## Equus caballus LZTFL1 (Leucine zipper transcription factor-like protein 1)

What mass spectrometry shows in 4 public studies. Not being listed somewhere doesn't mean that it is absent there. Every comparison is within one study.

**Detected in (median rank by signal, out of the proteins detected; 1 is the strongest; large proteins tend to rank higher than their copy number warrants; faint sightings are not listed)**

- superficial digital flexor tendon [rank 2000 of 4600 (1 study)]
- deep digital flexor tendon [rank 2000 of 3900 (1 study)]
- common digital extensor tendon [rank 2100 of 3800 (1 study)]
- articular cartilage [rank 1900 of 3000 (1 study)]
- right atrium [rank 2500 of 4800 (1 study)]
- left atrium [rank 2600 of 4500 (1 study)]
- myofibroblasts [rank 2200 of 3200 (1 study)]
- right ventricle [rank 2900 of 4600 (1 study)]
- left ventricle [rank 3000 of 4500 (1 study)]